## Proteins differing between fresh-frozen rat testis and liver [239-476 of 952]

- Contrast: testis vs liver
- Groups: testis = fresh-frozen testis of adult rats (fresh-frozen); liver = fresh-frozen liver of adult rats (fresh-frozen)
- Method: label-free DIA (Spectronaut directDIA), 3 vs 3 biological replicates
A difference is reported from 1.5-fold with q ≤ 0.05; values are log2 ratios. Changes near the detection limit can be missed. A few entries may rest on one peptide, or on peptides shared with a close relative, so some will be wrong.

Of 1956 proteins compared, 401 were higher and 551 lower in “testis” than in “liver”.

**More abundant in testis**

| gene | description | log2 ratio |
| --- | --- | --- |
| Ddx39a | ATP-dependent RNA helicase DDX39A | +1.8 |
| Ppp5c | Serine/threonine-protein phosphatase 5 | +1.8 |
| Gstm7 | Glutathione S-transferase Mu 7 | +1.7 |
| Dpep1 | Dipeptidase 1 | +1.7 |
| Vdac2 | Non-selective voltage-gated ion channel VDAC2 | +1.7 |
| Clu | Clusterin | +1.7 |
| Smu1 | WD40 repeat-containing protein SMU1 | +1.7 |
| Hnrnpul1 | Heterogeneous nuclear ribonucleoprotein U-like 1 | +1.7 |
| Ranbp1 | RAN binding protein 1 | +1.7 |
| Sae1 | SUMO-activating enzyme subunit 1 | +1.7 |
| Pabpn1 | Polyadenylate-binding protein 2 | +1.7 |
| Gmps | GMP synthase [glutamine-hydrolyzing] | +1.7 |
| Hsbp1 | Heat shock factor-binding protein 1 | +1.7 |
| Uchl3 | Ubiquitin carboxyl-terminal hydrolase isozyme L3 | +1.7 |
| Npm1 | Nucleophosmin | +1.6 |
| Pebp1 | Phosphatidylethanolamine-binding protein 1 | +1.6 |
| H2ax |  | +1.6 |
| Myl9 | Myosin light chain 9 | +1.6 |
| Ube2i | SUMO-conjugating enzyme UBC9 | +1.6 |
| Myo6 | Unconventional myosin-VI | +1.6 |
| Gstp1 | Glutathione S-transferase P | +1.6 |
| Ewsr1 | RNA-binding protein EWS | +1.6 |
| Impa1 | Inositol-1-monophosphatase | +1.6 |
| Chtopl1 | Chromatin target of PRMT1-like 1 | +1.6 |
| Erh | Enhancer of rudimentary homolog | +1.6 |
| Ilf3 | Interleukin enhancer-binding factor 3 | +1.6 |
| Rbbp4 |  | +1.5 |
| Tubb5 | Tubulin beta-5 chain | +1.5 |
| Calm1/Calm2/Calm3 | Calmodulin-1 | +1.5 |
| Ddx4 | RNA helicase | +1.5 |
| Cand1 | Cullin-associated NEDD8-dissociated protein 1 | +1.5 |
| Gpd2 | Glycerol-3-phosphate dehydrogenase, mitochondrial | +1.5 |
| Ppp1r7 | Protein phosphatase 1 regulatory subunit 7 | +1.5 |
| Pdcd5 | Programmed cell death protein 5 | +1.5 |
| Psmb5 | Proteasome subunit beta | +1.5 |
| Dhrs7 | Dehydrogenase/reductase 7 | +1.5 |
| Parp1 | Poly [ADP-ribose] polymerase 1 | +1.5 |
| Cacybp | Calcyclin-binding protein | +1.5 |
| Snrpd3 | Small nuclear ribonucleoprotein Sm D3 | +1.5 |
| Ppp1cb | Serine/threonine-protein phosphatase PP1-beta catalytic subunit | +1.5 |
| Mesd | LRP chaperone MESD | +1.5 |
| Lzic | Protein LZIC | +1.5 |
| Ahnak | AHNAK nucleoprotein | +1.5 |
| Prkaca | cAMP-dependent protein kinase catalytic subunit alpha | +1.5 |
| Uba2 | SUMO-activating enzyme subunit 2 | +1.5 |
| Ipo7 | Importin 7 | +1.5 |
| Tsg101 | Tumor susceptibility gene 101 protein | +1.4 |
| Pcbp2 | Poly(rC) binding protein 2 | +1.4 |
| Srsf3 | Serine and arginine rich splicing factor 3 | +1.4 |
| Ddx5 | Probable ATP-dependent RNA helicase DDX5 | +1.4 |
| Pcmt1 | Protein-L-isoaspartate(D-aspartate) O-methyltransferase | +1.4 |
| Cops6 | COP9 signalosome complex subunit 6 | +1.4 |
| Arf3/Arf1 | ADP-ribosylation factor 3 | +1.4 |
| Enoph1 | Enolase-phosphatase E1 | +1.4 |
| Tubb4b | Tubulin beta-4B chain | +1.4 |
| Dync1h1 | Cytoplasmic dynein 1 heavy chain 1 | +1.4 |
| Tpp2 | Tripeptidyl-peptidase 2 | +1.4 |
| Cbx3 | Chromobox 3 | +1.4 |
| Csnk2b | Casein kinase II subunit beta | +1.4 |
| Agfg1 | Arf-GAP domain and FG repeat-containing protein 1 | +1.4 |
| Cops5 | COP9 signalosome complex subunit 5 | +1.4 |
| Actr1a | Alpha-centractin | +1.4 |
| Ywhah | 14-3-3 protein eta | +1.4 |
| Fus | Fus RNA binding protein | +1.4 |
| Vdac3 | Non-selective voltage-gated ion channel VDAC3 | +1.4 |
| Sub1 | Activated RNA polymerase II transcriptional coactivator p15 | +1.4 |
| Cct2 | T-complex protein 1 subunit beta | +1.4 |
| Elob | Elongin-B | +1.4 |
| Eloc | Elongin-C | +1.4 |
| Hnrnph3 | Heterogeneous nuclear ribonucleoprotein H3 | +1.4 |
| Tbca | Tubulin-specific chaperone A | +1.4 |
| Matr3 | Matrin-3 | +1.4 |
| Dhx15 | RNA helicase | +1.4 |
| Rab2a | small monomeric GTPase | +1.4 |
| Dpysl2 | Dihydropyrimidinase-related protein 2 | +1.4 |
| Bpnt1 | 3'(2'),5'-bisphosphate nucleotidase 1 | +1.4 |
| Hmox2 | Heme oxygenase 2 | +1.4 |
| Pcna | Proliferating cell nuclear antigen | +1.4 |
| Fubp1 | Far upstream element-binding protein 1 | +1.4 |

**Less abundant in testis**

| gene name | name | log2 ratio |
| --- | --- | --- |
| Eci1 | Enoyl-CoA delta isomerase 1, mitochondrial | -2.5 |
| Scp2 | Sterol carrier protein 2 | -2.5 |
| Q5U2Q3 | Ester hydrolase C11orf54 homolog | -2.5 |
| Scly | Selenocysteine lyase | -2.5 |
| Mat2a | S-adenosylmethionine synthase | -2.5 |
| Ndrg2 | Protein NDRG2 | -2.5 |
| Decr1 | 2,4-dienoyl-CoA reductase [(3E)-enoyl-CoA-producing], mitochondrial | -2.5 |
| Auh | Methylglutaconyl-CoA hydratase, mitochondrial | -2.5 |
| Dhrs4 | Dehydrogenase/reductase SDR family member 4 | -2.5 |
| Gsr | Glutathione reductase | -2.4 |
| Ddt | D-dopachrome decarboxylase | -2.4 |
| Suclg2 | Succinate--CoA ligase [GDP-forming] subunit beta, mitochondrial | -2.4 |
| Grhpr | Glyoxylate reductase/hydroxypyruvate reductase | -2.4 |
| Aldh7a1 | Alpha-aminoadipic semialdehyde dehydrogenase | -2.4 |
| H6pd | GDH/6PGL endoplasmic bifunctional protein | -2.4 |
| Ahcy | Adenosylhomocysteinase | -2.4 |
| Etfdh | Electron transfer flavoprotein-ubiquinone oxidoreductase, mitochondrial | -2.4 |
| Cmbl | Carboxymethylenebutenolidase homolog | -2.3 |
| Pgm1 |  | -2.3 |
| Apoc3 | Apolipoprotein C-III | -2.3 |
| Hsd17b10 | 3-hydroxyacyl-CoA dehydrogenase type-2 | -2.3 |
| Fbp1 | Fructose-1,6-bisphosphatase 1 | -2.3 |
| Mcee | Methylmalonyl CoA epimerase | -2.2 |
| Aldh5a1 | Succinate-semialdehyde dehydrogenase, mitochondrial | -2.2 |
| Shmt2 | Serine hydroxymethyltransferase | -2.2 |
| Asl | Argininosuccinate lyase | -2.2 |
| Acadvl | Very long-chain specific acyl-CoA dehydrogenase, mitochondrial | -2.2 |
| Abcg3 | Guanylate binding protein family member 6 | -2.2 |
| Acat1 | Acetyl-CoA acetyltransferase, mitochondrial | -2.2 |
| Acox3 | Acyl-coenzyme A oxidase | -2.1 |
| Bckdha | 2-oxoisovalerate dehydrogenase subunit alpha, mitochondrial | -2.1 |
| Ugt1a7c |  | -2.1 |
| Hadh | Hydroxyacyl-coenzyme A dehydrogenase, mitochondrial | -2.1 |
| Pnpo | Pyridoxine-5'-phosphate oxidase | -2.1 |
| Fh | Fumarate hydratase, mitochondrial | -2.1 |
| Cyp2a1 | Cytochrome P450 2A1 | -2.1 |
| Shpk |  | -2.0 |
| Ldha | L-lactate dehydrogenase A chain | -2.0 |
| Dhtkd1 | 2-oxoadipate dehydrogenase complex component E1 | -2.0 |
| Gpd1 | Glycerol-3-phosphate dehydrogenase [NAD(+)], cytoplasmic | -2.0 |
| Ak2 | Adenylate kinase 2, mitochondrial | -2.0 |
| Aifm1 | Apoptosis-inducing factor 1, mitochondrial | -2.0 |
| Apoc1 | Apolipoprotein C-I | -2.0 |
| Hspd1 | 60 kDa heat shock protein, mitochondrial | -2.0 |
| Ppa2 |  | -2.0 |
| Qdpr | Dihydropteridine reductase | -1.9 |
| Sec14l2 | SEC14-like lipid binding 2 | -1.9 |
| Ppif | Peptidyl-prolyl cis-trans isomerase F, mitochondrial | -1.9 |
| Hmgcl | Hydroxymethylglutaryl-CoA lyase, mitochondrial | -1.9 |
| Mgst3 | Microsomal glutathione S-transferase 3 | -1.9 |
| Idh2 | Isocitrate dehydrogenase [NADP], mitochondrial | -1.9 |
| Por | NADPH--cytochrome P450 reductase | -1.9 |
| Eci2 | Enoyl-CoA delta isomerase 2 | -1.9 |
| Mthfd1 | C-1-tetrahydrofolate synthase, cytoplasmic | -1.9 |
| Hmgcs2 | Hydroxymethylglutaryl-CoA synthase, mitochondrial | -1.9 |
| Hint2 | Histidine triad nucleotide binding protein 2 | -1.9 |
| Faah | Fatty-acid amide hydrolase 1 | -1.9 |
| Lap3 | Cytosol aminopeptidase | -1.9 |
| Ndufa4 | Cytochrome c oxidase subunit NDUFA4 | -1.9 |
| Esd | S-formylglutathione hydrolase | -1.8 |
| Aox3 | aldehyde oxidase | -1.8 |
| Mthfs | 5-formyltetrahydrofolate cyclo-ligase | -1.8 |
| A1cf | APOBEC1 complementation factor | -1.8 |
| Hbb | Hemoglobin subunit beta-1 | -1.8 |
| Sod1 | Superoxide dismutase [Cu-Zn] | -1.8 |
| ENSRNOG00000066942 |  | -1.8 |
| Rdx | Radixin | -1.8 |
| Aox1 | Aldehyde oxidase 1 | -1.8 |
| P21794 | Hormone-induced protein 70 kDa | -1.8 |
| Pcca | Propionyl-CoA carboxylase alpha chain, mitochondrial | -1.8 |
| Acy1a | Aminoacylase-1A | -1.8 |
| Adk | Adenosine kinase | -1.8 |
| Pon2 | Serum paraoxonase/arylesterase 2 | -1.7 |
| Hbb-b1 | Globin a1 | -1.7 |
| Ephx2 | Bifunctional epoxide hydrolase 2 | -1.7 |
| Acp2 | Lysosomal acid phosphatase | -1.7 |
| Acad8 | Isobutyryl-CoA dehydrogenase, mitochondrial | -1.7 |
| Iqgap2 | IQ motif containing GTPase activating protein 2 | -1.7 |
| Bckdhb | 2-oxoisovalerate dehydrogenase subunit beta, mitochondrial | -1.7 |
| Cpq | Carboxypeptidase Q | -1.7 |

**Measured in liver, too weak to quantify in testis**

| gene name | protein name | replicates detected |
| --- | --- | --- |
| Ttpa | Alpha-tocopherol transfer protein | 3/3 |
| Pck1 | Phosphoenolpyruvate carboxykinase, cytosolic [GTP] | 3/3 |
| Bbox1 | Gamma-butyrobetaine dioxygenase | 3/3 |
| Ugt1a5 | UDP-glucuronosyltransferase 1A5 | 3/3 |
| Urad | 2-oxo-4-hydroxy-4-carboxy-5-ureidoimidazoline decarboxylase | 3/3 |
| Cyp4a2 | Cytochrome P450 4A2 | 3/3 |
| Haao | 3-hydroxyanthranilate 3,4-dioxygenase | 3/3 |
| Dpyd | Dihydropyrimidine dehydrogenase [NADP(+)] | 3/3 |
| Cyp2c13 | Cytochrome P450, family 2, subfamily c, polypeptide 13 | 3/3 |
| Mttp | Microsomal triglyceride transfer protein large subunit | 3/3 |
| Soat2 | Sterol O-acyltransferase 2 | 3/3 |
| Ppcs | Phosphopantothenate--cysteine ligase | 3/3 |
| Ceacam1 | Cell adhesion molecule CEACAM1 | 3/3 |
| Fmo5 | Flavin-containing monooxygenase 5 | 3/3 |
| Acsm5 | Acyl-coenzyme A synthetase ACSM5, mitochondrial | 3/3 |
| Gck | Hexokinase-4 | 3/3 |
| Hykk | Hydroxylysine kinase | 3/3 |
| Them7 | Thioesterase superfamily member 7 | 3/3 |
| Cers2 | Ceramide synthase 2 | 3/3 |
| Agl | Glycogen debranching enzyme | 3/3 |
| Acad10 | Acyl-CoA dehydrogenase family, member 10 | 3/3 |
| Gcat | Glycine C-acetyltransferase | 3/3 |
| Pdzk1 | Na(+)/H(+) exchange regulatory cofactor NHE-RF3 | 3/3 |
| Decr2 | Peroxisomal 2,4-dienoyl-CoA reductase [(3E)-enoyl-CoA-producing] | 3/3 |
| Slc25a22 | Mitochondrial glutamate carrier 1 | 3/3 |
| Mbl1 | Mannose-binding protein A | 3/3 |
| Prodh | Proline dehydrogenase | 3/3 |
| Cyp3a2 | Cytochrome P450 3A2 | 3/3 |
| Prodh2 | Hydroxyproline dehydrogenase | 3/3 |
| Aadac | Arylacetamide deacetylase | 3/3 |
| Agxt | Alanine--glyoxylate aminotransferase | 3/3 |
| Pls1 | Plastin 1 | 3/3 |
| Aspg | 60 kDa lysophospholipase | 3/3 |
| Cesl1 | Carboxylic ester hydrolase | 3/3 |
| Pigr | Polymeric immunoglobulin receptor | 3/3 |
| Acsm2 | Acyl-coenzyme A synthetase ACSM2, mitochondrial | 3/3 |
| Mbl2 | Mannose-binding protein C | 3/3 |
| Gas2 | Growth arrest-specific protein 2 | 3/3 |
| Slco1a4 | Solute carrier organic anion transporter family member 1A4 | 3/3 |
| G6pc1 | Glucose-6-phosphatase catalytic subunit 1 | 3/3 |
| P81827 | Urinary protein 1 | 3/3 |
| Cyp2a2 | Cytochrome P450 2A2 | 3/3 |
| Keg1 | Glycine N-acyltransferase-like protein Keg1 | 3/3 |
| Cryl1 | Lambda-crystallin homolog | 3/3 |
| Thrsp | Thyroid hormone-inducible hepatic protein | 3/3 |
| Acot12 | Acetyl-coenzyme A thioesterase | 3/3 |
| Cyp4a10 | Cytochrome P450 4A10 | 3/3 |
| Cyp1a2 | Cytochrome P450 1A2 | 3/3 |
| Fggy | FGGY carbohydrate kinase domain containing | 3/3 |
| Asgr2 | Asialoglycoprotein receptor 2 | 3/3 |
| Abcb11 | Bile salt export pump | 3/3 |
| Ust5r | Integral membrane transport protein UST5r | 3/3 |
| Gchfr | GTP cyclohydrolase 1 feedback regulatory protein | 3/3 |
| Lonp2 | Lon protease homolog 2, peroxisomal | 3/3 |
| Cyp2b1/Cyp2b2 | Cytochrome P450 2B1 | 3/3 |
| Sds | L-serine dehydratase/L-threonine deaminase | 3/3 |
| Iyd | Iodotyrosine deiodinase 1 | 3/3 |
| Pm20d1 | N-fatty-acyl-amino acid synthase/hydrolase PM20D1 | 3/3 |
| Atp11c | Phospholipid-transporting ATPase | 3/3 |
| Gsta5 | Glutathione S-transferase alpha-5 | 3/3 |
| Abcc2 | ATP-binding cassette sub-family C member 2 | 3/3 |
| Slc10a1 | Hepatic sodium/bile acid cotransporter | 3/3 |
| Enpep | Aminopeptidase | 3/3 |
| Dao | D-amino-acid oxidase | 3/3 |
| Adh4 | Alcohol dehydrogenase class-3 | 3/3 |
| Lcat | Phosphatidylcholine-sterol acyltransferase | 3/3 |
| St6gal1 | Beta-galactoside alpha-2,6-sialyltransferase 1 | 3/3 |
| Galt | Galactose-1-phosphate uridylyltransferase | 3/3 |
| Icam1 | Intercellular adhesion molecule 1 | 3/3 |
| Akr1c1 | Aldo-keto reductase family 1, member C1 | 3/3 |
| Pipox | Pipecolic acid oxidase | 3/3 |
| Gys2 | Glycogen [starch] synthase, liver | 3/3 |
| Ca14 | Carbonic anhydrase 14 | 3/3 |
| Tfr2 | Transferrin receptor protein 2 | 3/3 |
| Sec16b | Protein transport protein Sec16B | 3/3 |
| Cgnl1 | Cingulin-like 1 | 3/3 |
| Ca5a | Carbonic anhydrase 5A, mitochondrial | 3/3 |
| Gsdmd | Gasdermin D | 3/3 |
| Tpk1 | Thiamin pyrophosphokinase 1 | 3/3 |